Escherichia coli hisB (Histidine biosynthesis bifunctional protein HisB)

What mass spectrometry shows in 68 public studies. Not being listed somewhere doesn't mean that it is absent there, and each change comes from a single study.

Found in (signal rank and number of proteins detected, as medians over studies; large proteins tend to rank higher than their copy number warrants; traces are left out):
- cultured cells (Escherichia coli with Eggerthella lenta); no. 410 of 1300 (1 study)
- cultured cells (Escherichia coli with Piromyces finnis); no. 450 of 1600 (1 study)
- cultured cells; no. 630 of 1700 (60 studies, middle half 390 to 870)
- cultured cells (Escherichia coli with Escherichia virus T7); no. 1000 of 2700 (1 study)
- adhered cells; no. 610 of 950 (1 study)
- biofilm (Proteus mirabilis with Escherichia coli); no. 1500 of 5300 (1 study)
- biofilm; no. 930 of 2100 (2 studies, 610 to 1300)
- cultured cells (Escherichia coli with Escherichia phage hildybeyeler); no. 1200 of 2400 (1 study)
- biofilm (Proteus mirabilis with Escherichia coli with Enterococcus faecalis); no. 1800 of 5700 (1 study)

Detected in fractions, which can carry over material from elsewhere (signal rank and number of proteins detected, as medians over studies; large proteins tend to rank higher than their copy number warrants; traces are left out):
- cultured cells, soluble high molecular weight fraction; no. 360 of 1800 (1 study)
- cultured cells, soluble fraction; no. 380 of 2100 (1 study)
- cultured cells, insoluble fraction; no. 480 of 2100 (1 study)
- cultured cells, protein aggregates; no. 560 of 2400 (1 study)

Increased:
- norvaline added vs no addition, editing-deficient IleRS with clpB deletion [Escherichia coli K-12 cells]: 2.4x (n=4)
- norvaline added vs no addition, editing-deficient IleRS [Escherichia coli K-12 cells]: 2.4x (n=4)
- early stationary phase vs exponential phase [OOPS interphase (protein-RNA adducts) from UV-cross-linked Escherichia coli K-12 DH5α cells grown in M9LB medium]: 1.4x (n=3)
- nitroxoline-resistant mutant M7 vs wild type [Escherichia coli ATCC 25922 grown to early stationary phase in Mueller-Hinton broth]: 1.6x (n=4)
- evolved K4Me1 vs K4e parental strain, during mevalonate production [engineered formatotrophic Escherichia coli K4 strains carrying the mevalonate pathway plasmid]: 3.1x (n=4)
- evolved K4Me2 vs K4e parental strain, during mevalonate production [engineered formatotrophic Escherichia coli K4 strains carrying the mevalonate pathway plasmid]: 4.4x (n=4)
- evolved K4Me2 vs K4e parental strain [engineered formatotrophic Escherichia coli K4 strains]: 1.6x (n=3)
- argR deletion vs wild type, both in glucose [Escherichia coli BW25113 cells grown in M9 minimal medium]: 1.6x (n=3)
- argR deletion vs wild type, both in glucose plus L-arginine [Escherichia coli BW25113 cells grown in M9 minimal medium]: 1.8x (n=3)
- argR deletion vs wild type, both in glucose plus casamino acids [Escherichia coli BW25113 cells grown in M9 minimal medium]: 2.3x (n=3)
- Resc4 expression vs natural metC expression [soluble fraction of E. coli delta metC cells grown in minimal medium to stationary phase]: 1.7x (n=3)

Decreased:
- miaA deletion vs wild type [extraintestinal pathogenic Escherichia coli strain UTI89 grown in LB to mid-log phase]: 1.7x (n=3)
- relA spoT double mutant vs wild type [Escherichia coli MG1655 cultures grown to mid-log phase]: 2.1x (n=3)
- exponential phase vs lag phase [Escherichia coli K-12 DH5α cells grown in M9LB medium]: 1.6x (n=3)
- nitroxoline-resistant mutant M10 vs wild type [Escherichia coli ATCC 25922 grown to early stationary phase in Mueller-Hinton broth]: 2.5x (n=4)
- lon E240K suppressor vs rnpA49 parent, both at 30 C [Escherichia coli K-12 MG1655 cultures]: 1.9x (n=2)
- lon E240K suppressor vs rnpA49 parent, both at 40 C [Escherichia coli K-12 MG1655 cultures]: 2.3x (n=2)
- 5x rnpA49 amplification vs rnpA49 parent, both at 30 C [Escherichia coli K-12 MG1655 cultures]: 3.1x (n=2)
- 5x rnpA49 amplification vs rnpA49 parent, both at 40 C [Escherichia coli K-12 MG1655 cultures]: 2.6x (n=2)
- recA deletion vs wild type, both treated with ciprofloxacin [Escherichia coli ATCC 25922 cultures in LB medium]: 1.5x (n=6)
- glucose plus casamino acids vs glucose only, wild type [Escherichia coli BW25113 cells grown in M9 minimal medium]: 3.7x (n=3)
- glucose plus casamino acids vs glucose only, argR deletion [Escherichia coli BW25113 cells grown in M9 minimal medium]: 2.7x (n=3)
- strain LY177 vs strain BW25113, both in glucose [Escherichia coli cells grown in M9 minimal medium]: 1.5x (n=3)
- glucose plus casamino acids vs glucose only, strain LY177 [Escherichia coli cells grown in M9 minimal medium]: 2.6x (n=3)